# Classical blood monocytes of humans with ARDS compared with healthy controls (rows 1–192 of 384)

Classical CD14-high, CD16-negative monocytes were sorted from the blood of ventilated patients with acute respiratory distress syndrome (ARDS) and from healthy volunteers. ARDS is marked by low blood oxygen and tissue hypoxia. Early in the disease, patients have fewer circulating monocytes, and their monocytes express less HLA-DR.

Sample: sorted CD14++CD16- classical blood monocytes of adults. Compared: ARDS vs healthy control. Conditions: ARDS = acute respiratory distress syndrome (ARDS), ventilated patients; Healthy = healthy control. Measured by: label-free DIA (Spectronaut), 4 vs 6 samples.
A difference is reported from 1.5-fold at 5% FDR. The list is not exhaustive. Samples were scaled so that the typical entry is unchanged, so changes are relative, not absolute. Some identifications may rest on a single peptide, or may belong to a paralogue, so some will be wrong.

Of 3213 proteins compared, 189 were higher and 195 lower in “ARDS” than in “Healthy”.

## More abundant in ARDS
- Superoxide dismutase [Mn], mitochondrial (SOD2) — 42-fold
- Inhibitor of nuclear factor kappa-B kinase-interacting protein (IKBIP) — 32-fold
- Ferritin heavy chain (FTH1) — 30-fold
- Matrix metalloproteinase-9 (MMP9) — 26-fold
- Sulfide:quinone oxidoreductase, mitochondrial (SQOR) — 18-fold
- Alpha-1-antitrypsin (SERPINA1) — 17-fold
- Large ribosomal subunit protein mL46 (MRPL46) — 14-fold
- Complement C4-B (C4B) — 14-fold
- Cation-independent mannose-6-phosphate receptor (IGF2R) — 13-fold
- Neutrophil elastase (ELANE) — 12-fold
- Structural maintenance of chromosomes protein 4 (SMC4) — 11-fold
- Mesencephalic astrocyte-derived neurotrophic factor (MANF) — 10-fold
- Stomatin-like protein 2, mitochondrial (STOML2) — 9.7-fold
- Myeloblastin (PRTN3) — 9.6-fold
- Beta-glucuronidase (GUSB) — 9.6-fold
- Non-secretory ribonuclease (RNASE2) — 9.3-fold
- BOS complex subunit NOMO3 (NOMO3/NOMO1/NOMO2) — 9.2-fold
- Peroxiredoxin-4 (PRDX4) — 9.2-fold
- Stomatin (STOM) — 8.8-fold
- Cystatin-F (CST7) — 7.7-fold
- Alpha-mannosidase 2 (MAN2A1) — 7.7-fold
- Condensin complex subunit 1 (NCAPD2) — 7.7-fold
- Phospholipase B-like 1 (PLBD1) — 7.3-fold
- DNA replication licensing factor MCM7 (MCM7) — 7.2-fold
- Transmembrane protein 43 (TMEM43) — 7-fold
- Structural maintenance of chromosomes protein 2 (SMC2) — 6.9-fold
- Adipocyte plasma membrane-associated protein (APMAP) — 6.8-fold
- Procollagen-lysine,2-oxoglutarate 5-dioxygenase 1 (PLOD1) — 6.5-fold
- tRNA methyltransferase 10 homolog C (TRMT10C) — 6.4-fold
- Mini-chromosome maintenance complex-binding protein (MCMBP) — 6.3-fold
- Enoyl-CoA delta isomerase 1, mitochondrial (ECI1) — 6.1-fold
- ATP-dependent RNA helicase DDX50 (DDX50) — 6.1-fold
- Cathepsin G (CTSG) — 5.9-fold
- Ferritin light chain (FTL) — 5.7-fold
- Retinol dehydrogenase 11 (RDH11) — 5.6-fold
- WD40 repeat-containing protein SMU1 (SMU1) — 5.6-fold
- Myeloperoxidase (MPO) — 5.5-fold
- Stabilin-1 (STAB1) — 5.2-fold
- Golgin subfamily B member 1 (GOLGB1) — 5.2-fold
- Single-stranded DNA-binding protein, mitochondrial (SSBP1) — 5-fold
- Complement receptor type 1 (CR1) — 4.9-fold
- Mediator of RNA polymerase II transcription subunit 1 (MED1) — 4.7-fold
- Polypeptide N-acetylgalactosaminyltransferase 2 (GALNT2) — 4.7-fold
- Glycerol-3-phosphate dehydrogenase, mitochondrial (GPD2) — 4.6-fold
- Protein NipSnap homolog 1 (NIPSNAP1) — 4.5-fold
- Thioredoxin domain-containing protein 5 (TXNDC5) — 4.4-fold
- Serine hydroxymethyltransferase, mitochondrial (SHMT2) — 4.3-fold
- Glutaryl-CoA dehydrogenase, mitochondrial (GCDH) — 4.1-fold
- 1-phosphatidylinositol 4,5-bisphosphate phosphodiesterase eta-1 (PLCH1) — 4-fold
- Heat shock protein 75 kDa, mitochondrial (TRAP1) — 4-fold
- Erlin-1 (ERLIN1) — 4-fold
- 10 kDa heat shock protein, mitochondrial (HSPE1) — 4-fold
- DNA replication licensing factor MCM6 (MCM6) — 4-fold
- Aspartate aminotransferase, mitochondrial (GOT2) — 3.9-fold
- Lon protease homolog, mitochondrial (LONP1) — 3.9-fold
- Solute carrier family 2, facilitated glucose transporter member 3 (SLC2A3) — 3.9-fold
- Small ribosomal subunit protein mS27 (MRPS27) — 3.9-fold
- Sideroflexin-1 (SFXN1) — 3.8-fold
- 2',3'-cyclic-nucleotide 3'-phosphodiesterase (CNP) — 3.8-fold
- Peptidyl-prolyl cis-trans isomerase F, mitochondrial (PPIF) — 3.7-fold
- DNA replication licensing factor MCM5 (MCM5) — 3.7-fold
- DNA replication licensing factor MCM3 (MCM3) — 3.6-fold
- DNA primase large subunit (PRIM2) — 3.6-fold
- Aspartyl/asparaginyl beta-hydroxylase (ASPH) — 3.5-fold
- BOS complex subunit NCLN (NCLN) — 3.4-fold
- FACT complex subunit SSRP1 (SSRP1) — 3.4-fold
- DNA replication licensing factor MCM4 (MCM4) — 3.4-fold
- P-selectin (SELP) — 3.3-fold
- Nuclear pore complex protein Nup155 (NUP155) — 3.3-fold
- DnaJ homolog subfamily B member 11 (DNAJB11) — 3.3-fold
- GDP-fucose protein O-fucosyltransferase 1 (POFUT1) — 3.3-fold
- Small nuclear ribonucleoprotein Sm D3 (SNRPD3) — 3.2-fold
- Dolichyl-diphosphooligosaccharide--protein glycosyltransferase subunit MAGT1 (MAGT1) — 3.2-fold
- ER membrane protein complex subunit 2 (EMC2) — 3.1-fold
- Erlin-2 (ERLIN2) — 3.1-fold
- Calreticulin (CALR) — 3.1-fold
- Large ribosomal subunit protein mL39 (MRPL39) — 3.1-fold
- Small ribosomal subunit protein mS34 (MRPS34) — 3.1-fold
- UDP-glucose:glycoprotein glucosyltransferase 1 (UGGT1) — 3.1-fold
- Arylsulfatase A (ARSA) — 3.1-fold
- Prolyl 3-hydroxylase 1 (P3H1) — 3-fold
- Putative small nuclear ribonucleoprotein G-like protein 15 (SNRPGP15/SNRPG) — 3-fold
- Endoplasmic reticulum aminopeptidase 1 (ERAP1) — 3-fold
- GrpE protein homolog 1, mitochondrial (GRPEL1) — 3-fold
- ATP synthase F(0) complex subunit j, mitochondrial (ATP5MJ) — 2.9-fold
- Alpha-2-macroglobulin receptor-associated protein (LRPAP1) — 2.9-fold
- Dihydrolipoyllysine-residue acetyltransferase component of pyruvate dehydrogenase complex, mitochondrial (DLAT) — 2.8-fold
- Carnitine O-palmitoyltransferase 2, mitochondrial (CPT2) — 2.8-fold
- Peptidyl-prolyl cis-trans isomerase B (PPIB) — 2.7-fold
- Succinyl-CoA:3-ketoacid coenzyme A transferase 1, mitochondrial (OXCT1) — 2.7-fold
- DNA replication licensing factor MCM2 (MCM2) — 2.7-fold
- Stress-70 protein, mitochondrial (HSPA9) — 2.7-fold
- Translocon-associated protein subunit delta (SSR4) — 2.7-fold
- Protein disulfide-isomerase A6 (PDIA6) — 2.7-fold
- Mitochondrial proton/calcium exchanger protein (LETM1) — 2.7-fold
- Small nuclear ribonucleoprotein-associated proteins B and B' (SNRPB/SNRPN) — 2.7-fold

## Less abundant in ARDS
- Leucine-rich repeat serine/threonine-protein kinase 2 (LRRK2) — 20-fold
- Cytosolic iron-sulfur assembly component 2B (CIAO2B) — 13-fold
- Charged multivesicular body protein 1b (CHMP1B) — 9.9-fold
- Histamine N-methyltransferase (HNMT) — 9.8-fold
- Protein phosphatase 1F (PPM1F) — 9.8-fold
- Tumor necrosis factor alpha-induced protein 8 (TNFAIP8) — 9.3-fold
- TYRO protein tyrosine kinase-binding protein (TYROBP) — 8-fold
- Tumor necrosis factor alpha-induced protein 8-like protein 2 (TNFAIP8L2) — 7.7-fold
- HCLS1-binding protein 3 (HS1BP3) — 7.6-fold
- Sorting nexin-18 (SNX18) — 6.5-fold
- Serine/threonine-protein kinase OSR1 (OXSR1) — 6.5-fold
- Ubiquitin-like modifier-activating enzyme 6 (UBA6) — 6.4-fold
- Kinesin-like protein KIF13B (KIF13B) — 6-fold
- Lysosomal-trafficking regulator (LYST) — 5.5-fold
- Constitutive coactivator of PPAR-gamma-like protein 1 (FAM120A) — 5.1-fold
- Sulfotransferase 1A1 (SULT1A1) — 5-fold
- cAMP-dependent protein kinase type II-alpha regulatory subunit (PRKAR2A) — 4.6-fold
- GTPase IMAP family member 8 (GIMAP8) — 4.2-fold
- Protein CDV3 homolog (CDV3) — 4.1-fold
- Leupaxin (LPXN) — 4.1-fold
- Ribosomal protein S6 kinase alpha-1 (RPS6KA1) — 4.1-fold
- Thymosin beta-10 (TMSB10) — 4-fold
- Type-1 angiotensin II receptor-associated protein (AGTRAP) — 4-fold
- Cytosolic non-specific dipeptidase (CNDP2) — 4-fold
- Programmed cell death protein 4 (PDCD4) — 3.9-fold
- Sulfotransferase 1A3 (SULT1A3/SULT1A4) — 3.9-fold
- GTPase IMAP family member 7 (GIMAP7) — 3.9-fold
- Large ribosomal subunit protein eL38 (RPL38) — 3.9-fold
- Small ribosomal subunit protein eS24 (RPS24) — 3.8-fold
- Insulin-like growth factor 2 mRNA-binding protein 2 (IGF2BP2) — 3.7-fold
- Ketosamine-3-kinase (FN3KRP) — 3.7-fold
- MAPK-interacting and spindle-stabilizing protein-like (MAPK1IP1L) — 3.7-fold
- Cysteine--tRNA ligase, cytoplasmic (CARS1) — 3.6-fold
- Protein S100-A12 (S100A12) — 3.6-fold
- Pro-interleukin-16 (IL16) — 3.6-fold
- Glycogen phosphorylase, brain form (PYGB) — 3.5-fold
- Eukaryotic translation initiation factor 4E (EIF4E) — 3.5-fold
- Adenosylhomocysteinase 3 (AHCYL2) — 3.5-fold
- Tubulin beta chain (TUBB) — 3.5-fold
- A-kinase anchor protein 13 (AKAP13) — 3.5-fold
- Protein EVI2B (EVI2B) — 3.4-fold
- Apoptotic protease-activating factor 1 (APAF1) — 3.4-fold
- Calcium/calmodulin-dependent protein kinase type II subunit gamma (CAMK2G) — 3.4-fold
- Regulator of G-protein signaling 14 (RGS14) — 3.4-fold
- Fructose-1,6-bisphosphatase 1 (FBP1) — 3.4-fold
- Macrophage-capping protein (CAPG) — 3.3-fold
- Pyridoxal kinase (PDXK) — 3.3-fold
- Calpastatin (CAST) — 3.3-fold
- Malate dehydrogenase, cytoplasmic (MDH1) — 3.3-fold
- Small ribosomal subunit protein eS7 (RPS7) — 3.3-fold
- Mitochondrial carnitine/acylcarnitine carrier protein (SLC25A20) — 3.3-fold
- Receptor expression-enhancing protein 5 (REEP5) — 3.3-fold
- GTPase IMAP family member 4 (GIMAP4) — 3.2-fold
- Small ribosomal subunit protein uS9 (RPS16) — 3.2-fold
- Rho guanine nucleotide exchange factor 6 (ARHGEF6) — 3.2-fold
- Large ribosomal subunit protein uL14 (RPL23) — 3.2-fold
- Perilipin-3 (PLIN3) — 3.2-fold
- SAM and SH3 domain-containing protein 3 (SASH3) — 3.1-fold
- 26S proteasome non-ATPase regulatory subunit 4 (PSMD4) — 3-fold
- Tryptophan--tRNA ligase, cytoplasmic (WARS1) — 3-fold
- Leucine-rich repeat-containing protein 47 (LRRC47) — 3-fold
- Flavin reductase (NADPH) (BLVRB) — 3-fold
- Phosphoglucomutase-1 (PGM1) — 3-fold
- Leucine--tRNA ligase, cytoplasmic (LARS1) — 2.9-fold
- Beta-arrestin-1 (ARRB1) — 2.9-fold
- Selenoprotein H (SELENOH) — 2.9-fold
- EKC/KEOPS complex subunit TP53RK (TP53RK) — 2.9-fold
- Proteasome subunit beta type-10 (PSMB10) — 2.9-fold
- Small ribosomal subunit protein eS26 (RPS26) — 2.9-fold
- Coronin-7 (CORO7) — 2.8-fold
- Vacuolar protein sorting-associated protein 33A (VPS33A) — 2.8-fold
- Glycogen [starch] synthase, muscle (GYS1) — 2.8-fold
- mRNA export factor RAE1 (RAE1) — 2.8-fold
- Acidic leucine-rich nuclear phosphoprotein 32 family member A (ANP32A) — 2.8-fold
- Rho guanine nucleotide exchange factor 1 (ARHGEF1) — 2.8-fold
- Small ribosomal subunit protein uS7 (RPS5) — 2.7-fold
- Rho GTPase-activating protein 1 (ARHGAP1) — 2.7-fold
- Triokinase/FMN cyclase (TKFC) — 2.7-fold
- SH3 domain-containing kinase-binding protein 1 (SH3KBP1) — 2.7-fold
- N-acetylneuraminate-9-phosphate synthase (NANS) — 2.7-fold
- Protein kinase C beta type (PRKCB) — 2.7-fold
- Septin-2 (SEPTIN2) — 2.6-fold
- Mannose-1-phosphate guanylyltransferase regulatory subunit alpha (GMPPA) — 2.6-fold
- Dihydropyrimidinase-related protein 2 (DPYSL2) — 2.6-fold
- Microtubule-associated protein 4 (MAP4) — 2.6-fold
- Caspase-1 (CASP1) — 2.6-fold
- Eukaryotic translation initiation factor 3 subunit D (EIF3D) — 2.6-fold
- Serine/threonine-protein kinase N1 (PKN1) — 2.5-fold
- Serine/threonine-protein phosphatase 6 regulatory ankyrin repeat subunit B (ANKRD44) — 2.5-fold
- NADH dehydrogenase [ubiquinone] 1 alpha subcomplex subunit 13 (NDUFA13) — 2.5-fold
- BRO1 domain-containing protein BROX (BROX) — 2.5-fold
- Glutamine amidotransferase-like class 1 domain-containing protein 1 (GATD1) — 2.5-fold
- Large ribosomal subunit protein uL10 (RPLP0) — 2.5-fold
- Biliverdin reductase A (BLVRA) — 2.5-fold
- Ribonuclease inhibitor (RNH1) — 2.5-fold
- Pyruvate kinase PKM (PKM) — 2.4-fold

Proteins higher in patients include granule proteases (neutrophil elastase, myeloblastin, MMP9) and inflammation- or hypoxia-responsive proteins such as SOD2, ferritin heavy chain, alpha-1-antitrypsin and IGF2R. DNA replication and condensin proteins (MCM2, MCM7, SMC2, SMC4) also rise, consistent with recently produced monocytes. Some granule proteins could come in part from contaminating granulocytes.